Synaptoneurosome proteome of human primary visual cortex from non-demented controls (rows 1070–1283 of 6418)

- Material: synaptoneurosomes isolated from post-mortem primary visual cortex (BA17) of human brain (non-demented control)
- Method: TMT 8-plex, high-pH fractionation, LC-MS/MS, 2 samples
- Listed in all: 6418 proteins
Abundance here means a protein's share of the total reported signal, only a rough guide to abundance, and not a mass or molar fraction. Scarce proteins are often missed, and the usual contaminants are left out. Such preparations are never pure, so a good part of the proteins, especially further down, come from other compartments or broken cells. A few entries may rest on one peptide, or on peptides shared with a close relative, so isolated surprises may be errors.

1070. VPS26B: 0.023%, usual location: cytoplasm and membrane
1071. PPP2R5D: 0.023%, usual location: cytoplasm and nucleus
1072. SLC6A1: 0.023%, usual location: cell membrane and presynapse
1073. DOCK10: 0.023%, usual location: nucleus and cytoplasm
1074. ACADSB: 0.023%, usual location: mitochondrion
1075. CAPN5: 0.023%
1076. AP3M2: 0.023%, usual location: Golgi and cytoplasmic vesicle membrane
1077. GPX4: 0.023%, usual location: mitochondrion and cytoplasm
1078. LZTFL1: 0.023%, usual location: cytoplasm
1079. CUL5: 0.023%, usual location: nucleus
1080. FNBP1: 0.023%, usual location: cytoplasm and cytoskeleton
1081. RGS7: 0.023%, usual location: cytoplasm and cytosol
1082. MAP1S: 0.023%, usual location: nucleus and cytoplasm
1083. SNX3: 0.023%, usual location: early endosome and cytoplasmic vesicle
1084. NUMBL: 0.023%, usual location: cytoplasm
1085. CDK18: 0.023%
1086. KALRN: 0.023%, usual location: cytoplasm and cytoskeleton
1087. GUCY1A2: 0.023%, usual location: cytoplasm
1088. PGM2L1: 0.023%, usual location: cytoplasm and cytosol
1089. SLC25A24: 0.022%, usual location: mitochondrion
1090. RPL13: 0.022%, usual location: cytoplasm
1091. CPNE3: 0.022%, usual location: nucleus and cytoplasm
1092. ATP6V1D: 0.022%, usual location: membrane and cytoplasmic vesicle
1093. UBE2M: 0.022%
1094. LRRC7: 0.022%, usual location: cytoplasm and postsynaptic density
1095. DBNL: 0.022%, usual location: cytoplasm and cytoskeleton
1096. SPG7: 0.022%, usual location: mitochondrion
1097. NDUFA5: 0.022%, usual location: mitochondrion
1098. C1QBP: 0.022%, usual location: mitochondrion and nucleus
1099. UGGT1: 0.022%, usual location: endoplasmic reticulum
1100. PLCG1: 0.022%
1101. LARS1: 0.022%, usual location: cytoplasm
1102. SPECC1: 0.022%, usual location: nucleus and membrane
1103. EEF1B2: 0.022%
1104. PLPP3: 0.022%, usual location: cell membrane and basolateral cell membrane
1105. PLCD1: 0.022%
1106. APPL1: 0.022%, usual location: early endosome membrane and nucleus
1107. DNAJC13: 0.022%, usual location: early endosome and early endosome membrane
1108. NTRK2: 0.022%, usual location: cell membrane and endosome membrane
1109. DDHD2: 0.022%, usual location: cytoplasm and cytosol
1110. NHERF1: 0.022%, usual location: cytoplasm and apical cell membrane
1111. VPS53: 0.022%, usual location: Golgi and endosome membrane
1112. APP: 0.022%, usual location: cell membrane and membrane
1113. BPNT1: 0.022%
1114. NIT2: 0.022%, usual location: cytoplasm
1115. SRGAP2: 0.022%, usual location: cell membrane and cell projection
1116. SLC25A20: 0.022%, usual location: mitochondrion
1117. MAP7D1: 0.022%, usual location: cytoplasm and cytoskeleton
1118. EPS15: 0.022%, usual location: cytoplasm and cell membrane
1119. PFKFB2: 0.022%
1120. ACOT9: 0.022%, usual location: mitochondrion
1121. ARHGAP39: 0.022%, usual location: nucleus
1122. SYNGR1: 0.022%, usual location: cytoplasmic vesicle and secretory vesicle
1123. PSMA4: 0.022%, usual location: cytoplasm and nucleus
1124. AMPD2: 0.022%
1125. ASMTL: 0.022%
1126. CACNA2D2: 0.022%, usual location: membrane
1127. ABCF2: 0.022%
1128. TBCA: 0.022%, usual location: cytoplasm and cytoskeleton
1129. TXNRD2: 0.022%
1130. DNAJA2: 0.022%, usual location: membrane
1131. ATP9A: 0.022%, usual location: early endosome membrane and recycling endosome membrane
1132. COPG1: 0.022%, usual location: cytoplasm and Golgi
1133. HSDL2: 0.022%, usual location: peroxisome and mitochondrion
1134. DAAM1: 0.022%, usual location: cytoplasm and cytoskeleton
1135. ADSS2: 0.022%, usual location: cytoplasm and mitochondrion
1136. GAPVD1: 0.022%, usual location: membrane and endosome
1137. BLVRA: 0.022%, usual location: cytoplasm and cytosol
1138. AGAP1: 0.022%
1139. CRKL: 0.022%
1140. PIP4K2C: 0.022%, usual location: endoplasmic reticulum and cytoplasm
1141. CYB5R3: 0.022%, usual location: endoplasmic reticulum and mitochondrion
1142. DIP2C: 0.022%
1143. PIK3R1: 0.022%
1144. ABCB7: 0.021%, usual location: mitochondrion
1145. CRK: 0.021%, usual location: cytoplasm and cell membrane
1146. RIMS1: 0.021%, usual location: cell membrane and synapse
1147. VCPIP1: 0.021%, usual location: nucleus and cytoplasm
1148. FBXO2: 0.021%, usual location: cytoplasm and microsome membrane
1149. RAB3GAP1: 0.021%, usual location: cytoplasm and endoplasmic reticulum
1150. PPP2R2A: 0.021%
1151. UBA6: 0.021%
1152. SPART: 0.021%, usual location: cytoplasm and midbody
1153. ICA1: 0.021%, usual location: cytoplasm and cytosol
1154. CPE: 0.021%, usual location: cytoplasmic vesicle and secretory vesicle
1155. MAP2K2: 0.021%, usual location: cytoplasm and membrane
1156. CDC42BPA: 0.021%, usual location: cytoplasm and cell projection
1157. CD59: 0.021%, usual location: cell membrane and secreted
1158. PPID: 0.021%, usual location: cytoplasm and nucleus
1159. PSMD12: 0.021%
1160. PKP4: 0.021%, usual location: cell junction and desmosome
1161. TSFM: 0.021%, usual location: mitochondrion
1162. TSC1: 0.021%, usual location: lysosome and cytoplasm
1163. EPN1: 0.021%, usual location: cytoplasm and cell membrane
1164. C4A: 0.021%, usual location: secreted and synapse
1165. KYAT3: 0.021%
1166. EXOC8: 0.021%, usual location: cytoplasm and perinuclear region
1167. GAD1: 0.021%
1168. ACAN: 0.021%, usual location: secreted and extracellular space
1169. KCNA2: 0.021%, usual location: cell membrane and membrane
1170. PRKAR1A: 0.021%, usual location: cell membrane
1171. PTPRS: 0.021%, usual location: cell membrane and cell projection
1172. OSBPL1A: 0.021%, usual location: late endosome
1173. RPS3A: 0.021%, usual location: cytoplasm and nucleus
1174. HAGH: 0.021%, usual location: mitochondrion and cytoplasm
1175. ESYT1: 0.021%, usual location: endoplasmic reticulum and cell membrane
1176. CC2D1A: 0.021%, usual location: cytoplasm and nucleus
1177. THOP1: 0.021%, usual location: cytoplasm
1178. ABCB8: 0.021%, usual location: mitochondrion
1179. VTA1: 0.021%, usual location: cytoplasm and endosome membrane
1180. SCAMP1: 0.021%, usual location: Golgi and recycling endosome membrane
1181. DPP3: 0.021%, usual location: cytoplasm and cytosol
1182. PFDN1: 0.021%
1183. PSMD6: 0.021%
1184. DCTN3: 0.021%, usual location: cytoplasm and cytoskeleton
1185. THNSL1: 0.021%
1186. EARS2: 0.021%, usual location: mitochondrion
1187. CA2: 0.021%, usual location: cytoplasm and cell membrane
1188. S100A13: 0.021%, usual location: cytoplasm and secreted
1189. ARHGEF12: 0.021%, usual location: cytoplasm and membrane
1190. DIP2A: 0.021%, usual location: cell membrane and mitochondrion
1191. ZZEF1: 0.021%
1192. RUVBL2: 0.021%, usual location: nucleus and nucleoplasm
1193. ATP8: 0.021%
1194. INPP4A: 0.021%, usual location: early endosome membrane and recycling endosome membrane
1195. XRCC6: 0.021%, usual location: nucleus and chromosome
1196. FXYD6: 0.021%, usual location: cell membrane
1197. ACSS1: 0.021%, usual location: mitochondrion
1198. NCK2: 0.021%, usual location: cytoplasm and endoplasmic reticulum
1199. EFR3B: 0.021%, usual location: cell membrane and cytoplasm
1200. RAP2A: 0.02%, usual location: midbody and cell projection
1201. SEC31A: 0.02%, usual location: cytoplasm and cytoplasmic vesicle
1202. ELOC: 0.02%, usual location: nucleus
1203. MAP2K4: 0.02%, usual location: cytoplasm and nucleus
1204. ATXN10: 0.02%, usual location: cytoplasm and perinuclear region
1205. TOMM40: 0.02%, usual location: mitochondrion
1206. B4DLN1, cDNA FLJ60124, highly similar to Mitochondrial dicarboxylate carrier: 0.02%
1207. ME1: 0.02%, usual location: cytoplasm
1208. RANGAP1: 0.02%, usual location: cytoplasm and nucleus
1209. RAP1A: 0.02%, usual location: cell membrane and cytoplasm
1210. TSC2: 0.02%, usual location: lysosome and cytoplasm
1211. ERO1A: 0.02%, usual location: endoplasmic reticulum and Golgi
1212. TRAPPC9: 0.02%, usual location: Golgi and endoplasmic reticulum
1213. MARCKSL1: 0.02%, usual location: cytoplasm and cytoskeleton
1214. RASAL1: 0.02%
1215. NPLOC4: 0.02%, usual location: cytoplasm and cytosol
1216. SGTA: 0.02%, usual location: cytoplasm and nucleus
1217. LGI3: 0.02%, usual location: secreted and cytoplasmic vesicle
1218. ECH1: 0.02%, usual location: mitochondrion and peroxisome
1219. VAT1L: 0.02%
1220. APOO: 0.02%, usual location: mitochondrion and secreted
1221. PITPNB: 0.02%, usual location: Golgi and endoplasmic reticulum
1222. CADM1: 0.02%, usual location: cell membrane and synapse
1223. NAXE: 0.02%, usual location: mitochondrion and secreted
1224. EIF4G2: 0.02%
1225. EXOC1: 0.02%, usual location: midbody and midbody ring
1226. DSP: 0.02%, usual location: cell junction and desmosome
1227. PDIA6: 0.02%, usual location: endoplasmic reticulum and cell membrane
1228. HIBCH: 0.02%, usual location: mitochondrion
1229. GRM2: 0.02%, usual location: cell membrane and synapse
1230. RAP1GAP: 0.02%, usual location: Golgi
1231. RAPGEF4: 0.02%, usual location: cytoplasm and membrane
1232. WASF1: 0.02%, usual location: cytoplasm and cytoskeleton
1233. PRPS1: 0.02%
1234. FECH: 0.02%, usual location: mitochondrion
1235. RAB12: 0.02%, usual location: recycling endosome membrane and lysosome
1236. DOCK4: 0.02%, usual location: cell membrane and cell projection
1237. SH3BGRL: 0.02%, usual location: cytoplasm and cytosol
1238. ABHD10: 0.02%, usual location: mitochondrion
1239. CSNK2A1: 0.02%, usual location: nucleus
1240. GCLC: 0.02%
1241. TXNL1: 0.02%, usual location: cytoplasm and nucleus
1242. TIPRL: 0.02%, usual location: cytoplasm
1243. PSIP1: 0.02%, usual location: nucleus
1244. SEC24C: 0.02%, usual location: cytoplasmic vesicle and copii-coated vesicle membrane
1245. ACAA1: 0.02%, usual location: peroxisome
1246. MTCH2: 0.02%, usual location: mitochondrion
1247. NDUFA3: 0.02%, usual location: mitochondrion
1248. RPL11: 0.02%, usual location: nucleus and nucleolus
1249. RPL5: 0.02%, usual location: cytoplasm and nucleus
1250. STXBP6: 0.02%, usual location: cytoplasm and membrane
1251. TBC1D9B: 0.02%, usual location: membrane
1252. RCN1: 0.02%, usual location: endoplasmic reticulum
1253. ACTR3B: 0.02%, usual location: cytoplasm and cytoskeleton
1254. NLN: 0.02%, usual location: mitochondrion and cytoplasm
1255. RPL7: 0.02%, usual location: cytoplasm
1256. DIRAS1: 0.02%, usual location: cell membrane
1257. DGKB: 0.02%, usual location: postsynaptic cell membrane and cell membrane
1258. PDE1B: 0.02%, usual location: cytoplasm and cytosol
1259. UBE2V1: 0.02%, usual location: nucleus
1260. GNPDA1: 0.02%, usual location: cytoplasm
1261. ITPKA: 0.02%, usual location: cytoplasm and cytoskeleton
1262. PRRT3: 0.02%, usual location: membrane
1263. EGFR: 0.02%, usual location: cell membrane and endoplasmic reticulum
1264. ANXA11: 0.02%
1265. CTPS1: 0.02%, usual location: cytoplasm and cytosol
1266. YKT6: 0.019%, usual location: cytoplasm and cytosol
1267. ABI2: 0.019%, usual location: cytoplasm and nucleus
1268. ANXA4: 0.019%, usual location: zymogen granule membrane
1269. FTH1: 0.019%, usual location: cytoplasm and lysosome
1270. CRTAC1: 0.019%, usual location: secreted and extracellular space
1271. AGPAT3: 0.019%, usual location: endoplasmic reticulum and nucleus
1272. GPD1: 0.019%, usual location: cytoplasm
1273. NDUFS4: 0.019%, usual location: mitochondrion
1274. MRAS: 0.019%, usual location: cell membrane
1275. RCN2: 0.019%, usual location: endoplasmic reticulum
1276. PPP1R21: 0.019%, usual location: early endosome
1277. GABBR1: 0.019%, usual location: cell membrane and postsynaptic cell membrane
1278. SUCLG2: 0.019%, usual location: mitochondrion
1279. RPS4X: 0.019%, usual location: cytoplasm and nucleus
1280. MROH1: 0.019%, usual location: lysosome
1281. AJM1: 0.019%, usual location: apical cell membrane and cell projection
1282. BLTP1: 0.019%, usual location: cell membrane and endoplasmic reticulum
1283. GOLGA3: 0.019%, usual location: cytoplasm and Golgi